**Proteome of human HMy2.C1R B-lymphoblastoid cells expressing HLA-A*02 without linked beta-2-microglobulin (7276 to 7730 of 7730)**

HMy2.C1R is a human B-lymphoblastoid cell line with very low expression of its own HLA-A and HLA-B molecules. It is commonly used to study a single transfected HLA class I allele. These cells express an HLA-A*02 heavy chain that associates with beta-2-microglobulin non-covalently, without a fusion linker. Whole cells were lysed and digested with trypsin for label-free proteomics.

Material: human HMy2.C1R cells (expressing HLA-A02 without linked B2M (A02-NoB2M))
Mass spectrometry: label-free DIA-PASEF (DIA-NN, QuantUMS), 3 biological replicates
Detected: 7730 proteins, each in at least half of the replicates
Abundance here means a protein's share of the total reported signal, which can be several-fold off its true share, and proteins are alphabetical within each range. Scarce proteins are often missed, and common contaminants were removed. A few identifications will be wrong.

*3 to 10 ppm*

| gene | accession |
| --- | --- |
| ABCC5 | O15440 |
| ABHD13 | Q7L211 |
| ABHD18 | Q0P651 |
| ADCY7 | P51828 |
| AFG1L | Q8WV93 |
| AGPAT4 | Q9NRZ5 |
| AKAP7 | Q9P0M2 |
| ALAS1 | P13196 |
| ALOX5AP | P20292 |
| AMOTL1 | Q8IY63 |
| ANKRD10 | Q9NXR5 |
| ANO8 | Q9HCE9 |
| APC | P25054 |
| APLF | Q8IW19 |
| ARHGEF17 | Q96PE2 |
| ARL13B | Q3SXY8 |
| ARL5A | Q9Y689 |
| ARSK | Q6UWY0 |
| ASTE1 | Q2TB18 |
| ATG4C | Q96DT6 |
| ATXN1L | P0C7T5 |
| ATXN7 | O15265 |
| ATXN7L3B | Q96GX2 |
| AZI2 | Q9H6S1 |
| B3GALNT1 | O75752 |
| BAHD1 | Q8TBE0 |
| BCL2L12 | Q9HB09 |
| BCORL1 | Q5H9F3 |
| BICRAL | Q6AI39 |
| BMPR2 | Q13873 |
| BRIP1 | Q9BX63 |
| BRWD3 | Q6RI45 |
| C6orf136 | Q5SQH8 |
| CCNYL1 | Q8N7R7 |
| CD81 | P60033 |
| CDCA7L | Q96GN5 |
| CDR2 | Q01850 |
| CEBPG | P53567 |
| CEP290 | O15078 |
| CEP350 | Q5VT06 |
| CEP95 | Q96GE4 |
| CES3 | Q6UWW8 |
| CHMP4C | Q96CF2 |
| CLCN5 | P51795 |
| CLSPN | Q9HAW4 |
| CLU | P10909 |
| CNNM2 | Q9H8M5 |
| CNTROB | Q8N137 |
| COP1 | Q8NHY2 |
| CPAP | Q9HC77 |
| DALRD3 | Q5D0E6 |
| DAPK1 | P53355 |
| DBF4 | Q9UBU7 |
| DCAF10 | Q5QP82 |
| DCAF17 | Q5H9S7 |
| DCBLD1 | Q8N8Z6 |
| DDIT4 | Q9NX09 |
| DENND1B | Q6P3S1 |
| DGCR2 | P98153 |
| DGCR6 | Q14129 |
| DGKD | Q16760 |
| DHX32 | Q7L7V1 |
| DIP2A | Q14689 |
| DNMT3B | Q9UBC3 |
| DONSON | Q9NYP3 |
| DYNC2LI1 | Q8TCX1 |
| EEF2KMT | Q96G04 |
| EIF2AK1 | Q9BQI3 |
| ELF4 | Q99607 |
| EPN2 | O95208 |
| EPS8L2 | Q9H6S3 |
| ESCO2 | Q56NI9 |
| EVI5 | O60447 |
| EXT1 | Q16394 |
| FAAP100 | Q0VG06 |
| FADS3 | Q9Y5Q0 |
| FAM111B | Q6SJ93 |
| FAM50B | Q9Y247 |
| FANCF | Q9NPI8 |
| FANCG | O15287 |
| FANCL | Q9NW38 |
| FBXL3 | Q9UKT7 |
| FEM1B | Q9UK73 |
| FERRY3 | Q9NQ89 |
| FEZ2 | Q9UHY8 |
| FGR | P09769 |
| FHAD1 | B1AJZ9 |
| FHIP1B | Q8N612 |
| FKBPL | Q9UIM3 |
| FLCN | Q8NFG4 |
| FLYWCH1 | Q4VC44 |
| FNDC3B | Q53EP0 |
| FUT11 | Q495W5 |
| GEN1 | Q17RS7 |
| GID4 | Q8IVV7 |
| GNPTAB | Q3T906 |
| GPAM | Q9HCL2 |
| GZMA | P12544 |
| HACE1 | Q8IYU2 |
| HEBP1 | Q9NRV9 |
| HELQ | Q8TDG4 |
| HES1 | Q14469 |
| HEXIM2 | Q96MH2 |
| ICE1 | Q9Y2F5 |
| IFT80 | Q9P2H3 |
| IPMK | Q8NFU5 |
| ITM2A | O43736 |
| ITPRIPL1 | Q6GPH6 |
| IVL | P07476 |
| JOSD1 | Q15040 |
| KAT6A | Q92794 |
| KCTD17 | Q8N5Z5 |
| KCTD2 | Q14681 |
| KDELR2 | P33947 |
| KLF16 | Q9BXK1 |
| KLHL25 | Q9H0H3 |
| LLGL2 | Q6P1M3 |
| LMO4 | P61968 |
| LOC402624 | B7ZLF3 |
| LPIN1 | Q14693 |
| LRRC8B | Q6P9F7 |
| LYRM1 | O43325 |
| MAP3K6 | O95382 |
| MBOAT1 | Q6ZNC8 |
| MCAM | P43121 |
| MEIS1 | O00470 |
| METTL22 | Q9BUU2 |
| MGAT5 | Q09328 |
| MIGA2 | Q7L4E1 |
| MINDY1 | Q8N5J2 |
| MINDY2 | Q8NBR6 |
| MLF1 | P58340 |
| MLXIP | Q9HAP2 |
| MNT | Q99583 |
| MNX1 | P50219 |
| MTBP | Q96DY7 |
| MTFR1 | Q15390 |
| MZT1 | Q08AG7 |
| NIPA2 | Q8N8Q9 |
| NUDT22 | Q9BRQ3 |
| OTULINL | Q9NUU6 |
| PACSIN1 | Q9BY11 |
| PALS1 | Q8N3R9 |
| PCGF2 | P35227 |
| PCGF6 | Q9BYE7 |
| PCNX3 | Q9H6A9 |
| PDE8A | O60658 |
| PEAK1 | Q9H792 |
| PEX10 | O60683 |
| PGAP6 | Q9HCN3 |
| PHC1 | P78364 |
| PIEZO1 | Q92508 |
| PIGL | Q9Y2B2 |
| PIGM | Q9H3S5 |
| PJA2 | O43164 |
| PKP4 | Q99569 |
| PLCD1 | P51178 |
| PLEKHA8 | Q96JA3 |
| POM121 | Q96HA1 |
| PPP2R5B | Q15173 |
| PRELID1 | Q9Y255 |
| PRKD3 | O94806 |
| PRR14L | Q5THK1 |
| PTAR1 | Q7Z6K3 |
| PTOV1 | Q86YD1 |
| PWWP2A | Q96N64 |
| PXMP4 | Q9Y6I8 |
| PYURF | Q96I23 |
| R3HCC1L | Q7Z5L2 |
| RABIF | P47224 |
| RAD51D | O75771 |
| RAD54L | Q92698 |
| RANBP6 | O60518 |
| RASSF7 | Q02833 |
| RBAK | Q9NYW8 |
| RBBP8 | Q99708 |
| RESF1 | Q9HCM1 |
| RFWD3 | Q6PCD5 |
| RNF216 | Q9NWF9 |
| RPS6KA5 | O75582 |
| RWDD2A | Q9UIY3 |
| SAT2 | Q96F10 |
| SEMA4B | Q9NPR2 |
| SFMBT2 | Q5VUG0 |
| SFXN5 | Q8TD22 |
| SGMS1 | Q86VZ5 |
| SGO1 | Q5FBB7 |
| SIGLEC10 | Q96LC7 |
| SKI | P12755 |
| SLC15A4 | Q8N697 |
| SLC19A2 | O60779 |
| SLC25A36 | Q96CQ1 |
| SLC26A2 | P50443 |
| SLC29A3 | Q9BZD2 |
| SLC4A2 | P04920 |
| SLC6A9 | P48067 |
| SLCO4C1 | Q6ZQN7 |
| SMIM13 | P0DJ93 |
| SMUG1 | Q53HV7 |
| SMYD4 | Q8IYR2 |
| SNAP47 | Q5SQN1 |
| SNAPC4 | Q5SXM2 |
| SNX13 | Q9Y5W8 |
| SORBS1 | Q9BX66 |
| SOS2 | Q07890 |
| SPATA33 | Q96N06 |
| SSX2IP | Q9Y2D8 |
| STRIP2 | Q9ULQ0 |
| STX2 | P32856 |
| SUOX | P51687 |
| SUV39H1 | O43463 |
| TAFAZZIN | Q16635 |
| TATDN2 | Q93075 |
| TBC1D2 | Q9BYX2 |
| TEAD3 | Q99594 |
| TEDC2 | Q7L2K0 |
| TERF1 | P54274 |
| TEX30 | Q5JUR7 |
| TFDP2 | Q14188 |
| TICAM1 | Q8IUC6 |
| TK2 | O00142 |
| TMC6 | Q7Z403 |
| TMEM120B | A0PK00 |
| TMEM147 | Q9BVK8 |
| TMEM164 | Q5U3C3 |
| TMEM242 | Q9NWH2 |
| TMEM63B | Q5T3F8 |
| TNFSF9 | P41273 |
| TPCN1 | Q9ULQ1 |
| TRANK1 | O15050 |
| TRIM3 | O75382 |
| TRIM68 | Q6AZZ1 |
| TRMT13 | Q9NUP7 |
| TUBB1 | Q9H4B7 |
| ULK1 | O75385 |
| USP40 | Q9NVE5 |
| USP6NL | Q92738 |
| VLDLR | P98155 |
| VPS37B | Q9H9H4 |
| WDR17 | Q8IZU2 |
| WDR19 | Q8NEZ3 |
| WDR54 | Q9H977 |
| WIPF2 | Q8TF74 |
| YAF2 | Q8IY57 |
| ZAP70 | P43403 |
| ZBED6 | P86452 |
| ZBTB14 | O43829 |
| ZBTB17 | Q13105 |
| ZBTB2 | Q8N680 |
| ZBTB44 | Q8NCP5 |
| ZBTB5 | O15062 |
| ZC3H10 | Q96K80 |
| ZDHHC18 | Q9NUE0 |
| ZDHHC20 | Q5W0Z9 |
| ZFP1 | Q6P2D0 |
| ZFP62 | Q8NB50 |
| ZFPM1 | Q8IX07 |
| ZFYVE9 | O95405 |
| ZHX3 | Q9H4I2 |
| ZKSCAN4 | Q969J2 |
| ZMAT5 | Q9UDW3 |
| ZNF100 | Q8IYN0 |
| ZNF184 | Q99676 |
| ZNF195 | O14628 |
| ZNF668 | Q96K58 |
| ZNF711 | Q9Y462 |
| ZNF747 | Q9BV97 |
| ZNF780A | O75290 |
| ZNHIT1 | O43257 |
| ZSCAN26 | Q16670 |
| ZZZ3 | Q8IYH5 |

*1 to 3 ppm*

| gene | accession |
| --- | --- |
| ABCA3 | Q99758 |
| ABCD4 | O14678 |
| ADAT1 | Q9BUB4 |
| ALKBH1 | Q13686 |
| ANKRD49 | Q8WVL7 |
| ANKS6 | Q68DC2 |
| ANTXR2 | P58335 |
| ARHGAP21 | Q5T5U3 |
| ARHGEF6 | Q15052 |
| ASNSD1 | Q9NWL6 |
| ASPH | Q12797 |
| ATF6 | P18850 |
| ATP23 | Q9Y6H3 |
| AXIN1 | O15169 |
| BBS7 | Q8IWZ6 |
| BDP1 | A6H8Y1 |
| BNIP3L | O60238 |
| BRCA2 | P51587 |
| BRPF3 | Q9ULD4 |
| BTN2A1 | Q7KYR7 |
| C2CD2 | Q9Y426 |
| C3orf33 | Q6P1S2 |
| CA13 | Q8N1Q1 |
| CARD6 | Q9BX69 |
| CARMIL1 | Q5VZK9 |
| CCDC14 | Q49A88 |
| CCDC88C | Q9P219 |
| CCDC92 | Q53HC0 |
| CCHCR1 | Q8TD31 |
| CCRL2 | O00421 |
| CD320 | Q9NPF0 |
| CDCA7 | Q9BWT1 |
| CDK10 | Q15131 |
| CDT1 | Q9H211 |
| CEP20 | Q96NB1 |
| CFAP418 | Q96NL8 |
| CPS1 | P31327 |
| CRACD | Q6ZU35 |
| CRY2 | Q49AN0 |
| CSNK1G3 | Q9Y6M4 |
| CSPP1 | Q1MSJ5 |
| CTNNAL1 | Q9UBT7 |
| CXCR3 | P49682 |
| CXXC5 | Q7LFL8 |
| DHRS2 | Q13268 |
| DMTF1 | Q9Y222 |
| DNAJB5 | O75953 |
| DTD2 | Q96FN9 |
| DTWD1 | Q8N5C7 |
| DYNC2I1 | Q8WVS4 |
| E2F2 | Q14209 |
| E2F5 | Q15329 |
| E2F6 | O75461 |
| EDRF1 | Q3B7T1 |
| EFNB1 | P98172 |
| ELOVL6 | Q9H5J4 |
| EME1 | Q96AY2 |
| ERCC8 | Q13216 |
| EXO1 | Q9UQ84 |
| EXTL3 | O43909 |
| FAM114A1 | Q8IWE2 |
| FAM117B | Q6P1L5 |
| FEM1A | Q9BSK4 |
| FHIP2B | Q86V87 |
| FHL2 | Q14192 |
| FIZ1 | Q96SL8 |
| FKRP | Q9H9S5 |
| FOXO3 | O43524 |
| GAB1 | Q13480 |
| GABPB2 | Q8TAK5 |
| GTDC1 | Q4AE62 |
| GTF2H2C | Q6P1K8 |
| HIPK1 | Q86Z02 |
| HMGXB3 | Q12766 |
| HROB | Q8N3J3 |
| IFNGR1 | P15260 |
| IL12RB1 | P42701 |
| ISL2 | Q96A47 |
| ITM2B | Q9Y287 |
| JADE1 | Q6IE81 |
| KCTD20 | Q7Z5Y7 |
| KDM1B | Q8NB78 |
| KDM4C | Q9H3R0 |
| KIAA1586 | Q9HCI6 |
| KIF18A | Q8NI77 |
| KLHL42 | Q9P2K6 |
| KLHL8 | Q9P2G9 |
| KMT2E | Q8IZD2 |
| KPNA5 | O15131 |
| KRBA1 | A5PL33 |
| LCOR | Q96JN0 |
| MAP7 | Q14244 |
| MARCHF7 | Q9H992 |
| MCM8 | Q9UJA3 |
| MED13L | Q71F56 |
| MEX3D | Q86XN8 |
| MFSD8 | Q8NHS3 |
| MIS18BP1 | Q6P0N0 |
| MRFAP1L2 | B2RBV5 |
| MTMR4 | Q9NYA4 |
| NCOA1 | Q15788 |
| NCOA4 | Q13772 |
| NDFIP2 | Q9NV92 |
| NDST1 | P52848 |
| NET1 | Q7Z628 |
| NFKBIL1 | Q9UBC1 |
| NIN | Q8N4C6 |
| NMNAT3 | Q96T66 |
| ONECUT2 | O95948 |
| P2RY11 | Q96G91 |
| PABIR1 | Q96E09 |
| PBX3 | P40426 |
| PCLAF | Q15004 |
| PEX7 | O00628 |
| PLK4 | O00444 |
| POC1A | Q8NBT0 |
| POLR3GL | Q9BT43 |
| POMT1 | Q9Y6A1 |
| PPM1D | O15297 |
| PPP1R13B | Q96KQ4 |
| PPP1R37 | O75864 |
| PRAME | P78395 |
| PRR3 | P79522 |
| PSRC1 | Q6PGN9 |
| RAD54B | Q9Y620 |
| RADX | Q6NSI4 |
| REST | Q13127 |
| RFESD | Q8TAC1 |
| RILP | Q96NA2 |
| RNF167 | Q9H6Y7 |
| RNF6 | Q9Y252 |
| SARAF | Q96BY9 |
| SAV1 | Q9H4B6 |
| SCMH1 | Q96GD3 |
| SGSM3 | Q96HU1 |
| SHB | Q15464 |
| SKIL | P12757 |
| SLC25A38 | Q96DW6 |
| SLC25A39 | Q9BZJ4 |
| SLC2A6 | Q9UGQ3 |
| SLC39A1 | Q9NY26 |
| SLC52A2 | Q9HAB3 |
| SLX4IP | Q5VYV7 |
| SNX16 | P57768 |
| SPATA2 | Q9UM82 |
| SPIN4 | Q56A73 |
| STIL | Q15468 |
| TAF1A | Q15573 |
| TAF1B | Q53T94 |
| TENM3 | Q9P273 |
| TGFBI | Q15582 |
| TLCD3A | Q8TBR7 |
| TLE4 | Q04727 |
| TMEM134 | Q9H6X4 |
| TMEM175 | Q9BSA9 |
| TOPORS | Q9NS56 |
| TPRN | Q4KMQ1 |
| TRAF3IP2 | O43734 |
| TRIM37 | O94972 |
| TTC31 | Q49AM3 |
| USP33 | Q8TEY7 |
| XAF1 | Q6GPH4 |
| YAE1 | Q9NRH1 |
| ZBTB34 | Q8NCN2 |
| ZBTB48 | P10074 |
| ZBTB7B | O15156 |
| ZNF264 | O43296 |
| ZNF273 | Q14593 |
| ZNF274 | Q96GC6 |
| ZNF3 | P17036 |
| ZNF317 | Q96PQ6 |
| ZNF587 | Q96SQ5 |
| ZNF670 | Q9BS34 |
| ZNF708 | P17019 |
| ZNF775 | Q96BV0 |
| ZNF845 | Q96IR2 |
| ZNF888 | P0CJ79 |
| ZSCAN21 | Q9Y5A6 |

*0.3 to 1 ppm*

| gene | accession |
| --- | --- |
| ABHD3 | Q8WU67 |
| CTNNB1 | P35222 |
| GLMP | Q8WWB7 |
| PPP1R3E | Q9H7J1 |
| VANGL1 | Q8TAA9 |
| ZNF616 | Q08AN1 |